**Drosophila melanogaster RpS23 (Small ribosomal subunit protein uS12)**

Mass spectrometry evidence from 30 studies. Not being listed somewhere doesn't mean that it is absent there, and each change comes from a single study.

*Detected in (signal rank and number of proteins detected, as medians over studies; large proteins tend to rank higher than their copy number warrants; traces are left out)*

- prepupa: no. 110 of 6900 (1 study)
- testis: no. 160 of 5700 (1 study)
- embryo: no. 110 of 1600 (1 study)
- larva: no. 220 of 5100 (2 studies, 76 to 370)
- male accessory gland: no. 170 of 1500 (1 study)
- whole body: no. 320 of 3100 (3 studies, 280 to 430)
- S2 cells: no. 210 of 1400 (1 study)
- S2 cells (Drosophila melanogaster with Cricket paralysis virus): no. 250 of 1400 (1 study)
- head: no. 500 of 4600 (4 studies, 350 to 650)
- S2R+ cells: no. 710 of 4200 (1 study)
- flight muscle: no. 530 of 2200 (1 study)
- female reproductive tract: no. 500 of 1700 (1 study)
- trachea: no. 330 of 700 (1 study)
- midgut: no. 520 of 1400 (3 studies, 450 to 940)
- preblastoderm embryo extract: no. 840 of 2500 (1 study)

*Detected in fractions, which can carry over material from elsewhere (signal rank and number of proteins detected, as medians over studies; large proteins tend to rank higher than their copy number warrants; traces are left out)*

- L2-4 cells, soluble nuclear extract: no. 30 of 3800 (1 study)
- L2-4 cells, cytoplasm: no. 37 of 3300 (1 study)
- L2-4 cells, final pellet: no. 41 of 3300 (1 study)
- L2-4 cells, membranes: no. 53 of 3900 (1 study)
- L2-4 cells, chromatin: no. 67 of 3400 (1 study)
- embryo, nucleus: no. 73 of 3600 (1 study)
- S2 cells, lipid droplets: no. 150 of 4100 (1 study)
- embryo, nuclear matrix: no. 110 of 1300 (1 study)
- Kc167 cells, nucleus: no. 260 of 3600 (1 study)
- brain, mitochondria: no. 410 of 2000 (1 study)

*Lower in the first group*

- P. entomophila infection (6 h) vs uninfected [dissected guts of adult male Drosophila melanogaster]: 1.5× (n=5)
- P. entomophila infection (16 h) vs uninfected [dissected guts of adult male Drosophila melanogaster]: 1.6× (n=5)
- P. entomophila infection (16 h) vs uninfected [dissected guts of adult female Drosophila melanogaster]: 2.2× (n=5)
- Fl(2)d knockdown vs lacZ control knockdown [Drosophila S2R+ cells]: 1.5× (n=4)

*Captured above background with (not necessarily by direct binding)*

- Golgi Mgat2-TurboID vs cytosolic V5-TurboID labeling [NeutrAvidin pull-downs of biotinylated proteins from fat body of Drosophila melanogaster larvae 6 h after wing imaginal disc ablation]: 2× (n=3)
- Golgi Mgat2-TurboID vs cytosolic V5-TurboID labeling [NeutrAvidin pull-downs of biotinylated proteins from fat body of Drosophila melanogaster larvae 0 h after wing imaginal disc ablation]: 3.2× (n=3)
- ER BirA*G3-ER vs cytosolic V5-TurboID labeling [NeutrAvidin pull-downs of biotinylated proteins from fat body of Drosophila melanogaster larvae 0 h after wing imaginal disc ablation]: 2.4× (n=3)
- Sickie co-immunoprecipitation vs mCherry control [co-immunoprecipitates from Drosophila melanogaster tissue]: quantified only in Sickie pull-down (n=3)
- Vasa-GFP pull-down vs GFP alone [anti-GFP pull-downs from ovaries of transgenic Drosophila melanogaster flies]: 6.2× (n=3)
- Flag-Blanks pull-down vs untagged parental cells [anti-FLAG pull-downs from Drosophila melanogaster S2 cells]: quantified only in Flag-Blanks (n=3)

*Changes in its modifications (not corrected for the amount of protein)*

- K48 SUMOylation (diGly remnant on lysine) (Q8T3U2): 6xHis-SUMO-TR pull-down vs wild-type control pull-down [ovaries of adult Drosophila melanogaster, Ni-affinity purified and K-GG enriched]: quantified only in His-SUMO (n=3)